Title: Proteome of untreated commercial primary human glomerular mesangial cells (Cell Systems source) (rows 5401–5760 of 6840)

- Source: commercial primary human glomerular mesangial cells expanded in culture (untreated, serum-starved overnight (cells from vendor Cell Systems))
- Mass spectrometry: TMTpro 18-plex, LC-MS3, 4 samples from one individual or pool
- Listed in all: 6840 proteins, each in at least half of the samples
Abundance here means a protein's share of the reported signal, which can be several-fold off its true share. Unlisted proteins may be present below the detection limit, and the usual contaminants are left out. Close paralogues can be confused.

5401. GORASP1, Golgi reassembly-stacking protein 1 | 17 ppm
5402. FTSJ1, tRNA (cytidine(32)/guanosine(34)-2'-O)-methyltransferase | 17 ppm
5403. C2orf69, Mitochondrial protein C2orf69 | 17 ppm
5404. GLIPR1, Glioma pathogenesis-related protein 1 | 17 ppm
5405. RUNX1, Runt-related transcription factor 1 | 17 ppm
5406. KLHL11, Kelch-like protein 11 | 17 ppm
5407. URI1, Unconventional prefoldin RPB5 interactor 1 | 17 ppm
5408. SNX19, Sorting nexin-19 | 17 ppm
5409. SEC22A, Vesicle-trafficking protein SEC22a | 17 ppm
5410. STEAP3, Metalloreductase STEAP3 | 17 ppm
5411. PEX6, Peroxisomal ATPase PEX6 | 17 ppm
5412. ABT1, Activator of basal transcription 1 | 17 ppm
5413. NDUFAF3, NADH dehydrogenase [ubiquinone] 1 alpha subcomplex assembly factor 3 | 17 ppm
5414. PTCD1, Pentatricopeptide repeat-containing protein 1, mitochondrial | 17 ppm
5415. NDUFV3, NADH dehydrogenase [ubiquinone] flavoprotein 3, mitochondrial | 17 ppm
5416. DNAJA3, DnaJ homolog subfamily A member 3, mitochondrial | 17 ppm
5417. AR, Androgen receptor | 17 ppm
5418. AKIP1, A-kinase-interacting protein 1 | 17 ppm
5419. ZBTB3, Zinc finger and BTB domain-containing protein 3 | 17 ppm
5420. FAR2, Fatty acyl-CoA reductase 2 | 17 ppm
5421. COASY, Bifunctional coenzyme A synthase | 17 ppm
5422. SUOX, Sulfite oxidase, mitochondrial | 17 ppm
5423. SMIM12, Small integral membrane protein 12 | 17 ppm
5424. GEMIN8, Gem-associated protein 8 | 17 ppm
5425. CDR2, Cerebellar degeneration-related protein 2 | 17 ppm
5426. TTL, Tubulin--tyrosine ligase | 17 ppm
5427. HDAC10, Polyamine deacetylase HDAC10 | 17 ppm
5428. GMFG, Glia maturation factor gamma | 17 ppm
5429. NANP, N-acylneuraminate-9-phosphatase | 17 ppm
5430. DMPK, Myotonin-protein kinase | 17 ppm
5431. ZMYM1, Zinc finger MYM-type protein 1 | 17 ppm
5432. PDE4D, 3',5'-cyclic-AMP phosphodiesterase 4D | 17 ppm
5433. SPPL2A, Signal peptide peptidase-like 2A | 17 ppm
5434. RBM45, RNA-binding protein 45 | 17 ppm
5435. NYNRIN, Protein NYNRIN | 17 ppm
5436. BRD2, Bromodomain-containing protein 2 | 17 ppm
5437. NDE1, Nuclear distribution protein nudE homolog 1 | 17 ppm
5438. PRICKLE1, Prickle-like protein 1 | 17 ppm
5439. SLC39A6, Zinc transporter ZIP6 | 17 ppm
5440. VEZT, Vezatin | 17 ppm
5441. FKRP, Ribitol 5-phosphate transferase FKRP | 17 ppm
5442. PLEKHM1, Pleckstrin homology domain-containing family M member 1 | 17 ppm
5443. CHEK2, Serine/threonine-protein kinase Chk2 | 17 ppm
5444. RPS27L, Ribosomal protein eS27-like | 17 ppm
5445. ZNHIT2, Zinc finger HIT domain-containing protein 2 | 17 ppm
5446. EPHB4, Ephrin type-B receptor 4 | 17 ppm
5447. METTL8, tRNA N(3)-cytidine methyltransferase METTL8, mitochondrial | 17 ppm
5448. TAB2, TGF-beta-activated kinase 1 and MAP3K7-binding protein 2 | 17 ppm
5449. TMEM41B, Transmembrane protein 41B | 17 ppm
5450. SFRP1, Secreted frizzled-related protein 1 | 17 ppm
5451. GDAP1, Ganglioside-induced differentiation-associated protein 1 | 17 ppm
5452. RPS26, Small ribosomal subunit protein eS26 | 17 ppm
5453. MLF2, Myeloid leukemia factor 2 | 17 ppm
5454. SHROOM2, Protein Shroom2 | 17 ppm
5455. PEX3, Peroxisomal biogenesis factor 3 | 17 ppm
5456. ZNF740, Zinc finger protein 740 | 17 ppm
5457. EFNB2, Ephrin-B2 | 17 ppm
5458. SIAE, Sialate O-acetylesterase | 16 ppm
5459. GPAT4, Glycerol-3-phosphate acyltransferase 4 | 16 ppm
5460. RBM33, RNA-binding protein 33 | 16 ppm
5461. EXOSC1, Exosome complex component CSL4 | 16 ppm
5462. PLK1, Serine/threonine-protein kinase PLK1 | 16 ppm
5463. TTC3, E3 ubiquitin-protein ligase TTC3 | 16 ppm
5464. NR2C2AP, Nuclear receptor 2C2-associated protein | 16 ppm
5465. CTSK, Cathepsin K | 16 ppm
5466. ADH1B, All-trans-retinol dehydrogenase [NAD(+)] ADH1B | 16 ppm
5467. PSMC3IP, Homologous-pairing protein 2 homolog | 16 ppm
5468. SORT1, Sortilin | 16 ppm
5469. DCAF1, DDB1- and CUL4-associated factor 1 | 16 ppm
5470. FKBPL, FK506-binding protein-like | 16 ppm
5471. PARP12, Protein mono-ADP-ribosyltransferase PARP12 | 16 ppm
5472. HELZ2, 3'-5' exoribonuclease HELZ2 | 16 ppm
5473. C1GALT1, Glycoprotein-N-acetylgalactosamine 3-beta-galactosyltransferase 1 | 16 ppm
5474. AP5Z1, AP-5 complex subunit zeta-1 | 16 ppm
5475. FBXO9, F-box only protein 9 | 16 ppm
5476. NHEJ1, Non-homologous end-joining factor 1 | 16 ppm
5477. NOPCHAP1, NOP protein chaperone 1 | 16 ppm
5478. ISOC2, Isochorismatase domain-containing protein 2 | 16 ppm
5479. PTPN2, Tyrosine-protein phosphatase non-receptor type 2 | 16 ppm
5480. SUGP1, SURP and G-patch domain-containing protein 1 | 16 ppm
5481. PHACTR4, Phosphatase and actin regulator 4 | 16 ppm
5482. TRAPPC10, Trafficking protein particle complex subunit 10 | 16 ppm
5483. DNAJC25, DnaJ homolog subfamily C member 25 | 16 ppm
5484. TNRC6A, Trinucleotide repeat-containing gene 6A protein | 16 ppm
5485. PAFAH1B2, Platelet-activating factor acetylhydrolase IB subunit alpha2 | 16 ppm
5486. TMEM70, Transmembrane protein 70, mitochondrial | 16 ppm
5487. VARS2, Valine--tRNA ligase, mitochondrial | 16 ppm
5488. HIRIP3, HIRA-interacting protein 3 | 16 ppm
5489. PITPNM1, Membrane-associated phosphatidylinositol transfer protein 1 | 16 ppm
5490. H1-4, Histone H1.4 | 16 ppm
5491. EPB41L5, Band 4.1-like protein 5 | 16 ppm
5492. SLC25A6, ADP/ATP translocase 3 | 16 ppm
5493. SECISBP2L, Selenocysteine insertion sequence-binding protein 2-like | 16 ppm
5494. ZFAND3, AN1-type zinc finger protein 3 | 16 ppm
5495. ROR2, Tyrosine-protein kinase transmembrane receptor ROR2 | 16 ppm
5496. ZNF732, Zinc finger protein 732 | 16 ppm
5497. ACYP2, Acylphosphatase-2 | 16 ppm
5498. REXO4, RNA exonuclease 4 | 16 ppm
5499. QTRT1, Queuine tRNA-ribosyltransferase catalytic subunit 1 | 16 ppm
5500. TSPYL1, Testis-specific Y-encoded-like protein 1 | 16 ppm
5501. NFYC, Nuclear transcription factor Y subunit gamma | 16 ppm
5502. PLEKHA1, Pleckstrin homology domain-containing family A member 1 | 16 ppm
5503. COMMD2, COMM domain-containing protein 2 | 16 ppm
5504. ZNF709, Zinc finger protein 709 | 16 ppm
5505. LRP10, Low-density lipoprotein receptor-related protein 10 | 16 ppm
5506. SUDS3, Sin3 histone deacetylase corepressor complex component SDS3 | 16 ppm
5507. HOMER1, Homer protein homolog 1 | 16 ppm
5508. RRP1, Ribosomal RNA processing protein 1 homolog A | 16 ppm
5509. METTL17, Ribosome assembly protein METTL17, mitochondrial | 16 ppm
5510. ACTRT1, Actin-related protein T1 | 16 ppm
5511. PYROXD1, Pyridine nucleotide-disulfide oxidoreductase domain-containing protein 1 | 16 ppm
5512. PCBD2, Pterin-4-alpha-carbinolamine dehydratase 2 | 16 ppm
5513. PCTP, Phosphatidylcholine transfer protein | 16 ppm
5514. HAUS1, HAUS augmin-like complex subunit 1 | 16 ppm
5515. RHOBTB3, Rho-related BTB domain-containing protein 3 | 16 ppm
5516. CCDC86, Coiled-coil domain-containing protein 86 | 16 ppm
5517. CEP63, Centrosomal protein of 63 kDa | 16 ppm
5518. ZNF414, Zinc finger protein 414 | 16 ppm
5519. RBL2, Retinoblastoma-like protein 2 | 16 ppm
5520. POLI, DNA polymerase iota | 16 ppm
5521. CAV2, Caveolin-2 | 16 ppm
5522. MTM1, Myotubularin | 16 ppm
5523. ORAI1, Calcium release-activated calcium channel protein 1 | 16 ppm
5524. PHKA1, Phosphorylase b kinase regulatory subunit alpha, skeletal muscle isoform | 16 ppm
5525. SH3RF3, E3 ubiquitin-protein ligase SH3RF3 | 16 ppm
5526. CEP89, Centrosomal protein of 89 kDa | 15 ppm
5527. VPS72, Vacuolar protein sorting-associated protein 72 homolog | 15 ppm
5528. RGPD3, RanBP2-like and GRIP domain-containing protein 3 | 15 ppm
5529. SEL1L3, Protein sel-1 homolog 3 | 15 ppm
5530. PHKG2, Phosphorylase b kinase gamma catalytic chain, liver/testis isoform | 15 ppm
5531. C2CD2, C2 domain-containing protein 2 | 15 ppm
5532. LIN9, Protein lin-9 homolog | 15 ppm
5533. PLEKHG2, Pleckstrin homology domain-containing family G member 2 | 15 ppm
5534. WDR46, WD repeat-containing protein 46 | 15 ppm
5535. MRPL24, Large ribosomal subunit protein uL24m | 15 ppm
5536. NOMO3, BOS complex subunit NOMO3 | 15 ppm
5537. MAP1LC3B, Microtubule-associated protein 1 light chain 3 beta | 15 ppm
5538. PHLPP2, PH domain leucine-rich repeat-containing protein phosphatase 2 | 15 ppm
5539. AMDHD2, N-acetylglucosamine-6-phosphate deacetylase | 15 ppm
5540. MIS12, Protein MIS12 homolog | 15 ppm
5541. BET1, BET1 homolog | 15 ppm
5542. GSPT2, Eukaryotic peptide chain release factor GTP-binding subunit ERF3B | 15 ppm
5543. CDC34, Ubiquitin-conjugating enzyme E2 R1 | 15 ppm
5544. PCBD1, Pterin-4-alpha-carbinolamine dehydratase | 15 ppm
5545. KIF5A, Kinesin heavy chain isoform 5A | 15 ppm
5546. CD63, CD63 antigen | 15 ppm
5547. HLA-E, HLA class I histocompatibility antigen, alpha chain E | 15 ppm
5548. LCMT2, tRNA wybutosine-synthesizing protein 4 | 15 ppm
5549. SELENOO, Protein adenylyltransferase SelO, mitochondrial | 15 ppm
5550. L3MBTL3, Lethal(3)malignant brain tumor-like protein 3 | 15 ppm
5551. RPS6KC1, Ribosomal protein S6 kinase delta-1 | 15 ppm
5552. ATP11A, Phospholipid-transporting ATPase IH | 15 ppm
5553. ADAM12, Disintegrin and metalloproteinase domain-containing protein 12 | 15 ppm
5554. WWP2, NEDD4-like E3 ubiquitin-protein ligase WWP2 | 15 ppm
5555. ULBP2, UL16-binding protein 2 | 15 ppm
5556. SETD2, Histone-lysine N-methyltransferase SETD2 | 15 ppm
5557. HGSNAT, Heparan-alpha-glucosaminide N-acetyltransferase | 15 ppm
5558. C7orf25, UPF0415 protein C7orf25 | 15 ppm
5559. IRAK1, Interleukin-1 receptor-associated kinase 1 | 15 ppm
5560. TTC13, Tetratricopeptide repeat protein 13 | 15 ppm
5561. MRPS11, Small ribosomal subunit protein uS11m | 15 ppm
5562. BTBD10, BTB/POZ domain-containing protein 10 | 15 ppm
5563. MEN1, Menin | 15 ppm
5564. MFSD6, Major facilitator superfamily domain-containing protein 6 | 15 ppm
5565. OARD1, ADP-ribose glycohydrolase OARD1 | 15 ppm
5566. IFT70B, Intraflagellar transport protein 70B | 15 ppm
5567. BRD1, Bromodomain-containing protein 1 | 15 ppm
5568. ARRB1, Beta-arrestin-1 | 15 ppm
5569. TAF12, Transcription initiation factor TFIID subunit 12 | 15 ppm
5570. CERS6, Ceramide synthase 6 | 15 ppm
5571. DOCK9, Dedicator of cytokinesis protein 9 | 15 ppm
5572. WNK4, Serine/threonine-protein kinase WNK4 | 15 ppm
5573. TOE1, Target of EGR1 protein 1 | 15 ppm
5574. H1-2, Histone H1.2 | 15 ppm
5575. ZNF24, Zinc finger protein 24 | 15 ppm
5576. KSR1, Kinase suppressor of Ras 1 | 15 ppm
5577. KIF2C, Kinesin-like protein KIF2C | 15 ppm
5578. NDUFAF7, Protein arginine methyltransferase NDUFAF7, mitochondrial | 15 ppm
5579. CPT1C, Palmitoyl thioesterase CPT1C | 15 ppm
5580. CCDC85B, Coiled-coil domain-containing protein 85B | 15 ppm
5581. ZNF384, Zinc finger protein 384 | 15 ppm
5582. TMEM131, Transmembrane protein 131 | 15 ppm
5583. KAZN, Kazrin | 15 ppm
5584. FCSK, L-fucose kinase | 15 ppm
5585. FAM234B, Protein FAM234B | 15 ppm
5586. DSTYK, Dual serine/threonine and tyrosine protein kinase | 15 ppm
5587. PQBP1, Polyglutamine-binding protein 1 | 15 ppm
5588. PLEKHG3, Pleckstrin homology domain-containing family G member 3 | 15 ppm
5589. PLAUR, Urokinase plasminogen activator surface receptor | 15 ppm
5590. TBC1D22B, TBC1 domain family member 22B | 15 ppm
5591. ABLIM3, Actin-binding LIM protein 3 | 15 ppm
5592. HAUS5, HAUS augmin-like complex subunit 5 | 15 ppm
5593. CAMK1, Calcium/calmodulin-dependent protein kinase type 1 | 15 ppm
5594. CXXC1, CXXC-type zinc finger protein 1 | 15 ppm
5595. TPCN1, Two pore channel protein 1 | 15 ppm
5596. PFKFB2, 6-phosphofructo-2-kinase/fructose-2,6-bisphosphatase 2 | 15 ppm
5597. GRAMD1B, Protein Aster-B | 15 ppm
5598. SLC9A8, Sodium/hydrogen exchanger 8 | 15 ppm
5599. UQCC2, Ubiquinol-cytochrome c reductase complex assembly factor 2 | 15 ppm
5600. AGPAT4, 1-acyl-sn-glycerol-3-phosphate acyltransferase delta | 15 ppm
5601. USP38, Ubiquitin carboxyl-terminal hydrolase 38 | 15 ppm
5602. YIPF5, Protein YIPF5 | 14 ppm
5603. ZSWIM9, Uncharacterized protein ZSWIM9 | 14 ppm
5604. KYAT1, Kynurenine--oxoglutarate transaminase 1 | 14 ppm
5605. USF2, Upstream stimulatory factor 2 | 14 ppm
5606. CCDC92, Coiled-coil domain-containing protein 92 | 14 ppm
5607. EPB41L1, Band 4.1-like protein 1 | 14 ppm
5608. RPRD1A, Regulation of nuclear pre-mRNA domain-containing protein 1A | 14 ppm
5609. ADGRL2, Adhesion G protein-coupled receptor L2 | 14 ppm
5610. ZFX, Zinc finger X-chromosomal protein | 14 ppm
5611. ADAMTS4, A disintegrin and metalloproteinase with thrombospondin motifs 4 | 14 ppm
5612. RYK, Tyrosine-protein kinase RYK | 14 ppm
5613. KIF18B, Kinesin-like protein KIF18B | 14 ppm
5614. LAMA5, Laminin subunit alpha-5 | 14 ppm
5615. RPL37, Large ribosomal subunit protein eL37 | 14 ppm
5616. PEX5, Peroxisomal targeting signal 1 receptor | 14 ppm
5617. PRUNE2, Protein prune homolog 2 | 14 ppm
5618. UBE2C, Ubiquitin-conjugating enzyme E2 C | 14 ppm
5619. FIBP, Acidic fibroblast growth factor intracellular-binding protein | 14 ppm
5620. SEC11C, Signal peptidase complex catalytic subunit SEC11C | 14 ppm
5621. AURKB, Aurora kinase B | 14 ppm
5622. LRRC8E, Volume-regulated anion channel subunit LRRC8E | 14 ppm
5623. EDRF1, Erythroid differentiation-related factor 1 | 14 ppm
5624. CDK14, Cyclin-dependent kinase 14 | 14 ppm
5625. CFAP36, Cilia- and flagella-associated protein 36 | 14 ppm
5626. NAF1, H/ACA ribonucleoprotein complex non-core subunit NAF1 | 14 ppm
5627. XYLB, Xylulose kinase | 14 ppm
5628. RNPC3, RNA-binding region-containing protein 3 | 14 ppm
5629. SERPINB7, Serpin B7 | 14 ppm
5630. LRRC42, Leucine-rich repeat-containing protein 42 | 14 ppm
5631. LYPLA2, Acyl-protein thioesterase 2 | 14 ppm
5632. TUBGCP6, Gamma-tubulin complex component 6 | 14 ppm
5633. FZD1, Frizzled-1 | 14 ppm
5634. MICU2, Calcium uptake protein 2, mitochondrial | 14 ppm
5635. FOXO3, Forkhead box protein O3 | 14 ppm
5636. LETMD1, LETM1 domain-containing protein 1 | 14 ppm
5637. PEX19, Peroxisomal biogenesis factor 19 | 14 ppm
5638. MRPL48, Large ribosomal subunit protein mL48 | 14 ppm
5639. DCAF10, DDB1- and CUL4-associated factor 10 | 14 ppm
5640. GXYLT1, Glucoside xylosyltransferase 1 | 14 ppm
5641. ARID4B, AT-rich interactive domain-containing protein 4B | 14 ppm
5642. CAMK4, Calcium/calmodulin-dependent protein kinase type IV | 14 ppm
5643. GGA2, ADP-ribosylation factor-binding protein GGA2 | 14 ppm
5644. PCNX3, Pecanex-like protein 3 | 14 ppm
5645. GHDC, GH3 domain-containing protein | 14 ppm
5646. DNAJC21, DnaJ homolog subfamily C member 21 | 14 ppm
5647. ADAMTS12, A disintegrin and metalloproteinase with thrombospondin motifs 12 | 14 ppm
5648. L2HGDH, L-2-hydroxyglutarate dehydrogenase, mitochondrial | 14 ppm
5649. CD2BP2, CD2 antigen cytoplasmic tail-binding protein 2 | 14 ppm
5650. JUND, Transcription factor JunD | 14 ppm
5651. GPR161, G-protein coupled receptor 161 | 14 ppm
5652. CFAP97, Cilia- and flagella-associated protein 97 | 14 ppm
5653. EXOSC8, Exosome complex component RRP43 | 14 ppm
5654. SMG6, Telomerase-binding protein EST1A | 14 ppm
5655. MGARP, Protein MGARP | 14 ppm
5656. MOSPD1, Motile sperm domain-containing protein 1 | 14 ppm
5657. ZZZ3, ZZ-type zinc finger-containing protein 3 | 14 ppm
5658. HEG1, Protein HEG homolog 1 | 14 ppm
5659. TMEM9, Proton-transporting V-type ATPase complex assembly regulator TMEM9 | 14 ppm
5660. PDE8A, High affinity cAMP-specific and IBMX-insensitive 3',5'-cyclic phosphodiesterase 8A | 14 ppm
5661. WDFY2, WD repeat and FYVE domain-containing protein 2 | 14 ppm
5662. PCDH10, Protocadherin-10 | 14 ppm
5663. STX2, Syntaxin-2 | 14 ppm
5664. EXTL3, Exostosin-like 3 | 14 ppm
5665. IDH3G, Isocitrate dehydrogenase [NAD] subunit gamma, mitochondrial | 14 ppm
5666. CCP110, Centriolar coiled-coil protein of 110 kDa | 14 ppm
5667. R3HCC1L, Coiled-coil domain-containing protein R3HCC1L | 14 ppm
5668. TSEN15, tRNA-splicing endonuclease subunit Sen15 | 14 ppm
5669. SERINC5, Serine incorporator 5 | 14 ppm
5670. ELL, RNA polymerase II elongation factor ELL | 14 ppm
5671. ENTPD4, Ectonucleoside triphosphate diphosphohydrolase 4 | 14 ppm
5672. GSTA4, Glutathione S-transferase A4 | 14 ppm
5673. POLRMT, DNA-directed RNA polymerase, mitochondrial | 14 ppm
5674. BNIP3L, BCL2/adenovirus E1B 19 kDa protein-interacting protein 3-like | 14 ppm
5675. STC2, Stanniocalcin-2 | 14 ppm
5676. C2orf49, Ashwin | 14 ppm
5677. NEK3, Serine/threonine-protein kinase Nek3 | 14 ppm
5678. ZBED1, E3 SUMO-protein ligase ZBED1 | 14 ppm
5679. BLOC1S3, Biogenesis of lysosome-related organelles complex 1 subunit 3 | 14 ppm
5680. ASNSD1, Asparagine synthetase domain-containing protein 1 | 14 ppm
5681. LOXL1, Lysyl oxidase homolog 1 | 14 ppm
5682. HAUS8, HAUS augmin-like complex subunit 8 | 14 ppm
5683. SAP130, Histone deacetylase complex subunit SAP130 | 14 ppm
5684. SLC29A1, Equilibrative nucleoside transporter 1 | 14 ppm
5685. PHF23, PHD finger protein 23 | 14 ppm
5686. MLKL, Mixed lineage kinase domain-like protein | 14 ppm
5687. AUH, Methylglutaconyl-CoA hydratase, mitochondrial | 14 ppm
5688. C19orf25, UPF0449 protein C19orf25 | 14 ppm
5689. SNX8, Sorting nexin-8 | 14 ppm
5690. TACO1, Translational activator of cytochrome c oxidase 1 | 14 ppm
5691. TACC2, Transforming acidic coiled-coil-containing protein 2 | 13 ppm
5692. TFAP2A, Transcription factor AP-2-alpha | 13 ppm
5693. RABAC1, Prenylated Rab acceptor protein 1 | 13 ppm
5694. TNIP1, TNFAIP3-interacting protein 1 | 13 ppm
5695. ZNF320, Zinc finger protein 320 | 13 ppm
5696. LDAF1, Lipid droplet assembly factor 1 | 13 ppm
5697. RAB33A, Ras-related protein Rab-33A | 13 ppm
5698. ATG4B, Cysteine protease ATG4B | 13 ppm
5699. LIN54, Protein lin-54 homolog | 13 ppm
5700. ABHD13, Protein ABHD13 | 13 ppm
5701. NAT14, Probable N-acetyltransferase 14 | 13 ppm
5702. USP40, Ubiquitin carboxyl-terminal hydrolase 40 | 13 ppm
5703. TCF3, Transcription factor E2-alpha | 13 ppm
5704. SLC35A1, CMP-sialic acid transporter | 13 ppm
5705. ZCCHC7, Zinc finger CCHC domain-containing protein 7 | 13 ppm
5706. NOL8, Nucleolar protein 8 | 13 ppm
5707. CLNS1A, Methylosome subunit pICln | 13 ppm
5708. S1PR1, Sphingosine 1-phosphate receptor 1 | 13 ppm
5709. KCTD21, BTB/POZ domain-containing protein KCTD21 | 13 ppm
5710. PLEKHA3, Pleckstrin homology domain-containing family A member 3 | 13 ppm
5711. VKORC1, Vitamin K epoxide reductase complex subunit 1 | 13 ppm
5712. ZNF184, Zinc finger protein 184 | 13 ppm
5713. PIP4P1, Type 1 phosphatidylinositol 4,5-bisphosphate 4-phosphatase | 13 ppm
5714. SERINC1, Serine incorporator 1 | 13 ppm
5715. CARD19, Caspase recruitment domain-containing protein 19 | 13 ppm
5716. CIAO2A, Cytosolic iron-sulfur assembly component 2A | 13 ppm
5717. CHLSN, Protein cholesin | 13 ppm
5718. HSD17B7, 3-keto-steroid reductase/17-beta-hydroxysteroid dehydrogenase 7 | 13 ppm
5719. GNPNAT1, Glucosamine 6-phosphate N-acetyltransferase | 13 ppm
5720. DDX51, ATP-dependent RNA helicase DDX51 | 13 ppm
5721. FAM76A, Protein FAM76A | 13 ppm
5722. ARV1, Protein ARV1 | 13 ppm
5723. APH1B, Gamma-secretase subunit APH-1B | 13 ppm
5724. DNAJB5, DnaJ homolog subfamily B member 5 | 13 ppm
5725. DHX34, Probable ATP-dependent RNA helicase DHX34 | 13 ppm
5726. DHODH, Dihydroorotate dehydrogenase (quinone), mitochondrial | 13 ppm
5727. FAM234A, Protein FAM234A | 13 ppm
5728. TNFAIP2, Tumor necrosis factor alpha-induced protein 2 | 13 ppm
5729. SESN2, Sestrin-2 | 13 ppm
5730. RAB30, Ras-related protein Rab-30 | 13 ppm
5731. SNX11, Sorting nexin-11 | 13 ppm
5732. CIAO3, Cytosolic iron-sulfur assembly component 3 | 13 ppm
5733. RNF7, RING-box protein 2 | 13 ppm
5734. ICAM5, Intercellular adhesion molecule 5 | 13 ppm
5735. CLEC11A, C-type lectin domain family 11 member A | 13 ppm
5736. DGKZ, Diacylglycerol kinase zeta | 13 ppm
5737. P4HA3, Prolyl 4-hydroxylase subunit alpha-3 | 13 ppm
5738. SYNGR1, Synaptogyrin-1 | 13 ppm
5739. PHAF1, Phagosome assembly factor 1 | 13 ppm
5740. HYPK, Huntingtin-interacting protein K | 13 ppm
5741. GAMT, Guanidinoacetate N-methyltransferase | 13 ppm
5742. GALNT4, Polypeptide N-acetylgalactosaminyltransferase 4 | 13 ppm
5743. SLC4A2, Anion exchange protein 2 | 13 ppm
5744. EGR1, Early growth response protein 1 | 13 ppm
5745. PUS7L, Pseudouridylate synthase PUS7L | 13 ppm
5746. MYO19, Unconventional myosin-XIX | 13 ppm
5747. MYH14, Myosin-14 | 13 ppm
5748. LPXN, Leupaxin | 13 ppm
5749. ATG13, Autophagy-related protein 13 | 13 ppm
5750. ADAM19, Disintegrin and metalloproteinase domain-containing protein 19 | 13 ppm
5751. NDUFAF6, NADH dehydrogenase (ubiquinone) complex I, assembly factor 6 | 13 ppm
5752. ALG14, UDP-N-acetylglucosamine transferase subunit ALG14 | 13 ppm
5753. GOLPH3L, Golgi phosphoprotein 3-like | 13 ppm
5754. SLC35F6, Solute carrier family 35 member F6 | 13 ppm
5755. ATPAF1, ATP synthase mitochondrial F1 complex assembly factor 1 | 13 ppm
5756. FMNL3, Formin-like protein 3 | 13 ppm
5757. PGK2, Phosphoglycerate kinase 2 | 13 ppm
5758. ACSS1, Acetyl-coenzyme A synthetase 2-like, mitochondrial | 13 ppm
5759. CAMKMT, Calmodulin-lysine N-methyltransferase | 13 ppm
5760. RRP7A, Ribosomal RNA-processing protein 7 homolog A | 13 ppm